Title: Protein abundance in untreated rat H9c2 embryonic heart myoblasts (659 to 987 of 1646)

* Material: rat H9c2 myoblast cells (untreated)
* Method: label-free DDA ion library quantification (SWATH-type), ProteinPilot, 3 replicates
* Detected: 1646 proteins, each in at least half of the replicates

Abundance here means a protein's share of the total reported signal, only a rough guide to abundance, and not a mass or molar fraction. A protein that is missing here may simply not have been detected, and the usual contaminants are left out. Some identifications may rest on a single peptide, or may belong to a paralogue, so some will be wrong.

Rank	Gene name	Description	Share (%)
659	Eloc	Elongin-C	0.019
660	Ddx39b	Spliceosome RNA helicase Ddx39b	0.019
661	Capza1	F-actin-capping protein subunit alpha-1	0.019
662	Safb	Scaffold attachment factor B1	0.019
663	H2az1	Histone H2A.Z	0.019
664	Psmc4	26S proteasome regulatory subunit 6B	0.019
665	Cdc42ep1	Cdc42 effector protein 1	0.019
666	Pfdn2	Prefoldin subunit 2	0.019
667	Lmnb1	Lamin-B1	0.019
668	Gsta3	Glutathione S-transferase alpha-3	0.018
669	Cnbp	CCHC-type zinc finger nucleic acid binding protein	0.018
670	Atp5f1e	ATP synthase F(1) complex subunit epsilon, mitochondrial	0.018
671	Thop1	Thimet oligopeptidase	0.018
672	Nasp	Nuclear autoantigenic sperm protein	0.018
673	Pitpnb	Phosphatidylinositol transfer protein beta isoform	0.018
674	Ppp2r1b	Serine/threonine-protein phosphatase 2A 65 kDa regulatory subunit A beta isoform	0.018
675	Por	NADPH--cytochrome P450 reductase	0.018
676	Hdgf	Hepatoma-derived growth factor	0.018
677	Csde1	Cold shock domain-containing protein E1	0.018
678	Tor1aip1	Torsin-1A-interacting protein 1	0.018
679	Tpr	Nucleoprotein TPR	0.018
680	Letm1	Mitochondrial proton/calcium exchanger protein	0.018
681	Oga	Protein O-GlcNAcase	0.018
682	Cyp20a1	Cytochrome P450 20A1	0.018
683	Snx3	Sorting nexin-3	0.018
684	Ostc	Oligosaccharyltransferase complex subunit OSTC	0.018
685	Cltb	Clathrin light chain B	0.018
686	Twf1	Twinfilin-1	0.018
687	Cops8	COP9 signalosome complex subunit 8	0.017
688	Mt-co2	Cytochrome c oxidase subunit 2	0.017
689	Atl3	Atlastin-3	0.017
690	Prep	Prolyl endopeptidase	0.017
691	Chordc1	Cysteine and histidine-rich domain-containing protein 1	0.017
692	Srprb	Signal recognition particle receptor subunit beta	0.017
693	Ivd	Isovaleryl-CoA dehydrogenase, mitochondrial	0.017
694	Gng5	Guanine nucleotide-binding protein G(I)/G(S)/G(O) subunit gamma-5	0.017
695	Tmed2	Transmembrane emp24 domain-containing protein 2	0.017
696	Sfxn3	Sideroflexin-3	0.017
697	Fuca1	Tissue alpha-L-fucosidase	0.017
698	Gfpt1	Glutamine--fructose-6-phosphate aminotransferase [isomerizing] 1	0.017
699	Mtarc2	Mitochondrial amidoxime reducing component 2	0.017
700	Mapk3	Mitogen-activated protein kinase 3	0.016
701	Qars1	Glutamine--tRNA ligase	0.016
702	Ppid	Peptidyl-prolyl cis-trans isomerase D	0.016
703	Hsd17b4	Peroxisomal multifunctional enzyme type 2	0.016
704	Uba3	NEDD8-activating enzyme E1 catalytic subunit	0.016
705	Dnaja1	DnaJ homolog subfamily A member 1	0.016
706	Skp1	S-phase kinase-associated protein 1	0.016
707	Rpl29	Large ribosomal subunit protein eL29	0.016
708	Eif3g	Eukaryotic translation initiation factor 3 subunit G	0.016
709	Myo1d	Unconventional myosin-Id	0.016
710	Amacr	Alpha-methylacyl-CoA racemase	0.016
711	Mesd	LRP chaperone MESD	0.016
712	Cyb5r1	NADH-cytochrome b5 reductase 1	0.015
713	Eml2	Echinoderm microtubule-associated protein-like 2	0.015
714	Sqstm1	Sequestosome-1	0.015
715	Rab21	Ras-related protein Rab-21	0.015
716	Acsl5	Long-chain-fatty-acid--CoA ligase 5	0.015
717	Pdlim4	PDZ and LIM domain protein 4	0.015
718	Tjp1	Tight junction protein ZO-1	0.015
719	Gorasp2	Golgi reassembly-stacking protein 2	0.015
720	Hp1bp3	Heterochromatin protein 1-binding protein 3	0.015
721	Eci1	Enoyl-CoA delta isomerase 1, mitochondrial	0.015
722	Lxn	Latexin	0.015
723	Golim4	Golgi integral membrane protein 4	0.014
724	Ppp1r7	Protein phosphatase 1 regulatory subunit 7	0.014
725	Cox6c2	Cytochrome c oxidase subunit 6C-2	0.014
726	Arl3	ADP-ribosylation factor-like protein 3	0.014
727	Rcn2	Reticulocalbin-2	0.014
728	Gmps	GMP synthase [glutamine-hydrolyzing]	0.014
729	Hnrnph2	Heterogeneous nuclear ribonucleoprotein H2	0.014
730	Ppp1cb	Serine/threonine-protein phosphatase PP1-beta catalytic subunit	0.014
731	Csnk2a1	Casein kinase II subunit alpha	0.014
732	Dnajc10	DnaJ homolog subfamily C member 10	0.014
733	Ykt6	Synaptobrevin homolog YKT6	0.014
734	Dlat	Dihydrolipoyllysine-residue acetyltransferase component of pyruvate dehydrogenase complex, mitochondrial	0.014
735	Lonp1	Lon protease homolog, mitochondrial	0.014
736	Picalm	Phosphatidylinositol-binding clathrin assembly protein	0.014
737	Rplp1	Large ribosomal subunit protein P1	0.014
738	Hspb6	Heat shock protein beta-6	0.014
739	Scfd1	Sec1 family domain-containing protein 1	0.014
740	Gstm1	Glutathione S-transferase Mu 1	0.014
741	Eif4a3	Eukaryotic initiation factor 4A-III	0.014
742	Mid1	E3 ubiquitin-protein ligase Midline-1	0.014
743	Srsf5	Serine/arginine-rich splicing factor 5	0.014
744	Slc7a5	Large neutral amino acids transporter small subunit 1	0.014
745	Hpcal1	Hippocalcin-like protein 1	0.014
746	Farp1	FERM, ARHGEF and pleckstrin domain-containing protein 1	0.014
747	Glo1	Lactoylglutathione lyase	0.014
748	Vamp8	Vesicle-associated membrane protein 8	0.014
749	Gys1	Glycogen [starch] synthase, muscle	0.013
750	Eif4h	Eukaryotic translation initiation factor 4H	0.013
751	Ptpn11	Tyrosine-protein phosphatase non-receptor type 11	0.013
752	Ptgis	Prostacyclin synthase	0.013
753	Apeh	Acylamino-acid-releasing enzyme	0.013
754	Idh3B	Isocitrate dehydrogenase [NAD] subunit beta, mitochondrial	0.013
755	Metap2	Methionine aminopeptidase 2	0.013
756	Hibadh	3-hydroxyisobutyrate dehydrogenase, mitochondrial	0.013
757	Otub1	Ubiquitin thioesterase OTUB1	0.013
758	Tm9sf2	Transmembrane 9 superfamily member 2	0.013
759	Ube2d3	Ubiquitin-conjugating enzyme E2 D3	0.013
760	Vldlr	Very low-density lipoprotein receptor	0.013
761	Psmb1	Proteasome subunit beta type-1	0.013
762	Ahcyl1	S-adenosylhomocysteine hydrolase-like protein 1	0.013
763	Lap3	Cytosol aminopeptidase	0.013
764	Oxct1	Succinyl-CoA:3-ketoacid coenzyme A transferase 1, mitochondrial	0.013
765	Thy1	Thy-1 membrane glycoprotein	0.013
766	Apex1	DNA repair nuclease/redox regulator APEX1	0.013
767	Arl6ip5	PRA1 family protein 3	0.013
768	Fis1	Mitochondrial fission 1 protein	0.013
769	Sord	Sorbitol dehydrogenase	0.013
770	Atp6v1e1	V-type proton ATPase subunit E 1	0.013
771	Emd	Emerin	0.013
772	Dhrs4	Dehydrogenase/reductase SDR family member 4	0.013
773	Ogdh	2-oxoglutarate dehydrogenase complex component E1	0.013
774	Igf2bp1	Insulin-like growth factor 2 mRNA-binding protein 1	0.012
775	Atp2b4	Plasma membrane calcium-transporting ATPase 4	0.012
776	Lnpep	Leucyl-cystinyl aminopeptidase	0.012
777	Aldh16a1	Aldehyde dehydrogenase family 16 member A1	0.012
778	Cavin3	Caveolae-associated protein 3	0.012
779	Lypla1	Acyl-protein thioesterase 1	0.012
780	Plaa	Phospholipase A-2-activating protein	0.012
781	Rai14	Ankycorbin	0.012
782	Tsg101	Tumor susceptibility gene 101 protein	0.012
783	Psmf1	Proteasome inhibitor PI31 subunit	0.012
784	Ide	Insulin-degrading enzyme	0.012
785	Ugdh	UDP-glucose 6-dehydrogenase	0.012
786	Emc2	ER membrane protein complex subunit 2	0.012
787	Snu13	NHP2-like protein 1	0.012
788	Sorbs2	Sorbin and SH3 domain-containing protein 2	0.012
789	Tomm70	Mitochondrial import receptor subunit TOM70	0.012
790	Tmem214	Transmembrane protein 214	0.012
791	Ostf1	Osteoclast-stimulating factor 1	0.011
792	Acbd3	Golgi resident protein GCP60	0.011
793	Gnb1	Guanine nucleotide-binding protein G(I)/G(S)/G(T) subunit beta-1	0.011
794	Nrdc	Nardilysin	0.011
795	Cdv3	Protein CDV3 homolog	0.011
796	Sub1	Activated RNA polymerase II transcriptional coactivator p15	0.011
797	Mat2a	S-adenosylmethionine synthase isoform type-2	0.011
798	Gipc1	PDZ domain-containing protein GIPC1	0.011
799	Ybx3	Y-box-binding protein 3	0.011
800	Glod4	Glyoxalase domain-containing protein 4	0.011
801	Cmpk1	UMP-CMP kinase	0.011
802	Tmed10	Transmembrane emp24 domain-containing protein 10	0.011
803	Prkaa1	5'-AMP-activated protein kinase catalytic subunit alpha-1	0.011
804	Ubr4	E3 ubiquitin-protein ligase UBR4	0.011
805	Scp2	Sterol carrier protein 2	0.011
806	Fscn1	Fascin	0.011
807	Capn1	Calpain-1 catalytic subunit	0.011
808	Atp1b1	Sodium/potassium-transporting ATPase subunit beta-1	0.011
809	Eci2	Enoyl-CoA delta isomerase 2	0.011
810	Ilf3	Interleukin enhancer-binding factor 3	0.011
811	Nsf	Vesicle-fusing ATPase	0.011
812	Hadhb	Trifunctional enzyme subunit beta, mitochondrial	0.011
813	Vwa5a	von Willebrand factor A domain-containing protein 5A	0.011
814	Marcksl1	MARCKS-related protein	0.011
815	Ccs	Copper chaperone for superoxide dismutase	0.011
816	Nme2	Nucleoside diphosphate kinase B	0.011
817	Tomm40	Mitochondrial import receptor subunit TOM40 homolog	0.011
818	Ppme1	Protein phosphatase methylesterase 1	0.011
819	Atp6v1b2	V-type proton ATPase subunit B, brain isoform	0.01
820	Brsk1	Serine/threonine-protein kinase BRSK1	0.01
821	Arfgap3	ADP-ribosylation factor GTPase-activating protein 3	0.01
822	Tra2b	Transformer-2 protein homolog beta	0.01
823	Ddx21	Nucleolar RNA helicase 2	0.01
824	Nenf	Neudesin	0.01
825	Aldh3a2	Aldehyde dehydrogenase family 3 member A2	0.01
826	Adrm1	Proteasomal ubiquitin receptor ADRM1	0.01
827	Pawr	PRKC apoptosis WT1 regulator protein	0.01
828	Plpp1	Phospholipid phosphatase 1	0.01
829	Gnai3	Guanine nucleotide-binding protein G(i) subunit alpha-3	0.01
830	Arpp19	cAMP-regulated phosphoprotein 19	0.01
831	Ssr3	Translocon-associated protein subunit gamma	0.01
832	Ndufa5	NADH dehydrogenase [ubiquinone] 1 alpha subcomplex subunit 5	0.01
833	Ghitm	Growth hormone-inducible transmembrane protein	0.01
834	Atp5if1	ATPase inhibitor, mitochondrial	0.0099
835	Gstm5	Glutathione S-transferase Mu 5	0.0099
836	Pfn2	Profilin-2	0.0099
837	Rock2	Rho-associated protein kinase 2	0.0099
838	Aip	AH receptor-interacting protein	0.0099
839	Emc8	ER membrane protein complex subunit 8	0.0098
840	Bax	Apoptosis regulator BAX	0.0098
841	Rpl39	Large ribosomal subunit protein eL39	0.0097
842	Snrnp200	U5 small nuclear ribonucleoprotein 200 kDa helicase	0.0097
843	Ago2	Protein argonaute-2	0.0097
844	Aifm1	Apoptosis-inducing factor 1, mitochondrial	0.0096
845	Dcakd	Dephospho-CoA kinase domain-containing protein	0.0096
846	Abhd14b	Putative protein-lysine deacylase ABHD14B	0.0096
847	Arhgef1	Rho guanine nucleotide exchange factor 1	0.0096
848	Ndufv2	NADH dehydrogenase [ubiquinone] flavoprotein 2, mitochondrial	0.0095
849	Acad11	Acyl-CoA dehydrogenase family member 11	0.0095
850	Unc45a	Protein unc-45 homolog A	0.0095
851	Hdac1	Histone deacetylase 1	0.0095
852	Bin1	Myc box-dependent-interacting protein 1	0.0094
853	Trappc3	Trafficking protein particle complex subunit 3	0.0094
854	Vps26a	Vacuolar protein sorting-associated protein 26A	0.0094
855	Sh3glb1	Endophilin-B1	0.0094
856	Got1	Aspartate aminotransferase, cytoplasmic	0.0094
857	Sgta	Small glutamine-rich tetratricopeptide repeat-containing protein alpha	0.0094
858	Nherf1	Na(+)/H(+) exchange regulatory cofactor NHE-RF1	0.0093
859	Washc1	WASH complex subunit 1	0.0093
860	Coq8b	Atypical kinase COQ8B, mitochondrial	0.0093
861	Mbnl2	Muscleblind-like protein 2	0.0093
862	Nap1l4	Nucleosome assembly protein 1-like 4	0.0092
863	Tfrc	Transferrin receptor protein 1	0.0091
864	Ufc1	Ubiquitin-fold modifier-conjugating enzyme 1	0.0091
865	Slc25a1	Tricarboxylate transport protein, mitochondrial	0.0091
866	Apmap	Adipocyte plasma membrane-associated protein	0.0091
867	Ubxn4	UBX domain-containing protein 4	0.009
868	Hgs	Hepatocyte growth factor-regulated tyrosine kinase substrate	0.009
869	Ppm1g	Protein phosphatase 1G	0.0089
870	Enpp1	Ectonucleotide pyrophosphatase/phosphodiesterase family member 1	0.0089
871	Golga2	Golgin subfamily A member 2	0.0089
872	Snx5	Sorting nexin-5	0.0089
873	Pfkl	ATP-dependent 6-phosphofructokinase, liver type	0.0089
874	Bag6	Large proline-rich protein BAG6	0.0089
875	Pak1	Serine/threonine-protein kinase PAK 1	0.0089
876	Nudt21	Cleavage and polyadenylation specificity factor subunit 5	0.0089
877	Suclg1	Succinate--CoA ligase [ADP/GDP-forming] subunit alpha, mitochondrial	0.0089
878	Mvd	Diphosphomevalonate decarboxylase	0.0088
879	Timm13	Mitochondrial import inner membrane translocase subunit Tim13	0.0088
880	Nup93	Nuclear pore complex protein Nup93	0.0088
881	Bpnt1	3'(2'),5'-bisphosphate nucleotidase 1	0.0088
882	Gpx1	Glutathione peroxidase 1	0.0088
883	Pitpna	Phosphatidylinositol transfer protein alpha isoform	0.0087
884	Ufm1	Ubiquitin-fold modifier 1	0.0087
885	Prkra	Interferon-inducible double-stranded RNA-dependent protein kinase activator A	0.0087
886	Yif1b	Protein YIF1B	0.0087
887	Lss	Lanosterol synthase	0.0086
888	Blmh	Bleomycin hydrolase	0.0086
889	Poglut1	Protein O-glucosyltransferase 1	0.0086
890	Cdk1	Cyclin-dependent kinase 1	0.0086
891	Nup62	Nuclear pore glycoprotein p62	0.0084
892	Myg1	MYG1 exonuclease	0.0083
893	Rer1	Protein RER1	0.0083
894	Ccn2	CCN family member 2	0.0083
895	Mprip	Myosin phosphatase Rho-interacting protein	0.0083
896	Nmt1	Glycylpeptide N-tetradecanoyltransferase 1	0.0083
897	Abcd3	ATP-binding cassette sub-family D member 3	0.0083
898	Pcyt1a	Choline-phosphate cytidylyltransferase A	0.0082
899	C1qbp	Complement component 1 Q subcomponent-binding protein, mitochondrial	0.0081
900	Opa1	Dynamin-like GTPase OPA1, mitochondrial	0.0081
901	Arfgap1	ADP-ribosylation factor GTPase-activating protein 1	0.0081
902	Edf1	Endothelial differentiation-related factor 1	0.0081
903	Lrpap1	Alpha-2-macroglobulin receptor-associated protein	0.0081
904	Rasa1	Ras GTPase-activating protein 1	0.0081
905	Arpc5l	Actin-related protein 2/3 complex subunit 5-like protein	0.008
906	Esd	S-formylglutathione hydrolase	0.008
907	Tkfc	Triokinase/FMN cyclase	0.008
908	Acp2	Lysosomal acid phosphatase	0.0079
909	Cops4	COP9 signalosome complex subunit 4	0.0078
910	Vamp3	Vesicle-associated membrane protein 3	0.0078
911	Pip4p2	Type 2 phosphatidylinositol 4,5-bisphosphate 4-phosphatase	0.0077
912	Atp6v0a1	V-type proton ATPase 116 kDa subunit a 1	0.0077
913	Vamp7	Vesicle-associated membrane protein 7	0.0077
914	Ist1	IST1 homolog	0.0077
915	Ptdss2	Phosphatidylserine synthase 2	0.0077
916	Sfr1	Swi5-dependent recombination DNA repair protein 1 homolog	0.0076
917	Rbmxrtl	RNA-binding motif protein, X chromosome retrogene-like	0.0076
918	Cd63	CD63 antigen	0.0076
919	Dpy30	Protein dpy-30 homolog	0.0075
920	Eif2b4	Translation initiation factor eIF2B subunit delta	0.0075
921	Arf6	ADP-ribosylation factor 6	0.0075
922	Cyp51a1	Lanosterol 14-alpha demethylase	0.0075
923	Washc2	WASH complex subunit 2	0.0075
924	Eif5b	Eukaryotic translation initiation factor 5B	0.0075
925	Qki	KH domain-containing RNA-binding protein QKI	0.0075
926	Kras	GTPase KRas	0.0075
927	Jpt2	Jupiter microtubule associated homolog 2	0.0075
928	Idh3g	Isocitrate dehydrogenase [NAD] subunit gamma 1, mitochondrial	0.0074
929	Nampt	Nicotinamide phosphoribosyltransferase	0.0074
930	Dctn4	Dynactin subunit 4	0.0073
931	Stx12	Syntaxin-12	0.0073
932	Tsnax	Translin-associated protein X	0.0073
933	Ppp2r2a	Serine/threonine-protein phosphatase 2A 55 kDa regulatory subunit B alpha isoform	0.0072
934	Hnrnpdl	Heterogeneous nuclear ribonucleoprotein D-like	0.0072
935	Uqcrh	Cytochrome b-c1 complex subunit 6, mitochondrial	0.0072
936	Eif4e	Eukaryotic translation initiation factor 4E	0.0072
937	Mapk1	Mitogen-activated protein kinase 1	0.0072
938	Cavin2	Caveolae-associated protein 2	0.0071
939	Atad3a	ATPase family AAA domain-containing protein 3A	0.0071
940	Aak1	AP2-associated protein kinase 1	0.0071
941	Ag2	Uncharacterized protein C11orf96 homolog	0.007
942	Bcat2	Branched-chain-amino-acid aminotransferase, mitochondrial	0.007
943	Fxr1	RNA-binding protein FXR1	0.007
944	Gclc	Glutamate--cysteine ligase catalytic subunit	0.007
945	Tcea1	Transcription elongation factor A protein 1	0.007
946	Timm44	Mitochondrial import inner membrane translocase subunit TIM44	0.007
947	Ubxn1	UBX domain-containing protein 1	0.007
948	Acot7	Cytosolic acyl coenzyme A thioester hydrolase	0.007
949	Loxl2	Lysyl oxidase homolog 2	0.0069
950	Arfgap2	ADP-ribosylation factor GTPase-activating protein 2	0.0069
951	Atp6v1f	V-type proton ATPase subunit F	0.0069
952	Atp5mk	ATP synthase F(0) complex subunit k, mitochondrial	0.0068
953	Soat1	Sterol O-acyltransferase 1	0.0068
954	Slk	STE20-like serine/threonine-protein kinase	0.0068
955	Prkag1	5'-AMP-activated protein kinase subunit gamma-1	0.0068
956	Pbxip1	Pre-B-cell leukemia transcription factor-interacting protein 1	0.0068
957	Sdhb	Succinate dehydrogenase [ubiquinone] iron-sulfur subunit, mitochondrial	0.0068
958	Mpc2	Mitochondrial pyruvate carrier 2	0.0068
959	Cfdp1	Craniofacial development protein 1	0.0068
960	Agps	Alkyldihydroxyacetonephosphate synthase, peroxisomal	0.0067
961	Echs1	Enoyl-CoA hydratase, mitochondrial	0.0067
962	Ppp1cc	Serine/threonine-protein phosphatase PP1-gamma catalytic subunit	0.0067
963	Fam3c	Protein FAM3C	0.0067
964	Arpc1a	Actin-related protein 2/3 complex subunit 1A	0.0067
965	Fads3	Fatty acid desaturase 3	0.0067
966	Snx1	Sorting nexin-1	0.0066
967	Cox7a2	Cytochrome c oxidase subunit 7A2, mitochondrial	0.0066
968	Tollip	Toll-interacting protein	0.0066
969	Agfg1	Arf-GAP domain and FG repeat-containing protein 1	0.0066
970	Cybc1	Cytochrome b-245 chaperone 1	0.0066
971	Cgref1	Cell growth regulator with EF hand domain protein 1	0.0066
972	Pex19	Peroxisomal biogenesis factor 19	0.0066
973	Vkorc1	Vitamin K epoxide reductase complex subunit 1	0.0066
974	Lpcat3	Lysophospholipid acyltransferase 5	0.0066
975	Atox1	Copper transport protein ATOX1	0.0066
976	P56571	ES1 protein homolog, mitochondrial	0.0065
977	Edc4	Enhancer of mRNA-decapping protein 4	0.0064
978	Gna11	Guanine nucleotide-binding protein subunit alpha-11	0.0064
979	Ehd1	EH domain-containing protein 1	0.0064
980	Prps1	Ribose-phosphate pyrophosphokinase 1	0.0064
981	Rheb	GTP-binding protein Rheb	0.0064
982	Kif2a	Kinesin-like protein KIF2A	0.0064
983	Eif1a	Eukaryotic translation initiation factor 1A	0.0064
984	Rps29	Small ribosomal subunit protein uS14	0.0064
985	Stx7	Syntaxin-7	0.0064
986	Ero1a	ERO1-like protein alpha	0.0064
987	Phldb1	Pleckstrin homology-like domain family B member 1	0.0064